rps-30 (40S ribosomal protein S30), Caenorhabditis elegans

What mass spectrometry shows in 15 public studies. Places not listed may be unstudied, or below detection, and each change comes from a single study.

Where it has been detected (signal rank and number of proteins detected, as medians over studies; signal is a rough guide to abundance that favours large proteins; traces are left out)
  whole body	rank 200 of 5100 (3 studies, 140 to 280)
  adult worm	rank 130 of 2100 (1 study)
  gonad	rank 280 of 2500 (1 study)
  larva	rank 500 of 3300 (1 study)
  intestine	rank 450 of 2100 (1 study)
  whole animal	rank 830 of 4100 (2 studies, 220 to 1400)
  whole organism	rank 810 of 3500 (2 studies, 230 to 1400)
  germline	rank 430 of 720 (1 study)
  dauer larva	rank 1000 of 3100 (1 study)
  young adult	rank 1500 of 3000 (2 studies, 290 to 2700)

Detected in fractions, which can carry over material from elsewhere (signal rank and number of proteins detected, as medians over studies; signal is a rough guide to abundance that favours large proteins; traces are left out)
  whole-animal lysate, insoluble fraction	rank 650 of 2700 (1 study)
  whole-animal lysate, soluble fraction	rank 1100 of 4000 (1 study)

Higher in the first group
  whole daf-2(e1370) mutant Caenorhabditis elegans larvae | L3 larvae (exiting dauer) vs dauer larvae | 4.1x (n=3)
  insoluble fraction of lysate from non-synchronized hsp-17 deletion Caenorhabditis elegans heated at 37 °C | added Hsp16.2 vs no added chaperone | 3.2x (n=4)
  whole adult C. elegans worms | daf-2(e1370) vs wild type, both at day 15 of adulthood | 1.7x (n=4)

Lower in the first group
  single whole adult Caenorhabditis elegans worms | adult day 10 vs adult day 1 | 3x (n=10)
  single whole adult Caenorhabditis elegans worms | adult day 5 vs adult day 1 | 3x (n=11)
  single whole aged Caenorhabditis elegans worms | mobility class C vs mobility class A | 1.5x (n=10)
  whole L1 larvae of Caenorhabditis elegans (wild type N2) | UV-B (60 mJ/cm2, 6 h) vs mock treatment | 2.2x (n=5)
  whole L1 larvae of Caenorhabditis elegans lin-52(n771) mutants | UV-B (60 mJ/cm2, 6 h) vs mock treatment | 1.7x (n=5)
  insoluble fraction of lysate from non-synchronized hsp-17 deletion Caenorhabditis elegans heated at 37 °C | added Sip1 vs no added chaperone | 2.8x (n=4)
  whole adult C. elegans worms | day 5 vs day 1 of adulthood, wild type | 1.7x (n=4)
  whole adult C. elegans worms | day 15 vs day 1 of adulthood, wild type | 2.9x (n=4)
  whole adult Caenorhabditis elegans worms fed E. coli HT115 | tif-1A RNAi vs control RNAi at adult day 12 | 2x (n=5)
  whole 4-day-old adult Caenorhabditis elegans EG1285 unc-47p::GFP GABAergic reporter worms | 200 µg/mL silica nanoparticles vs water mock control | 1.6x (n=6)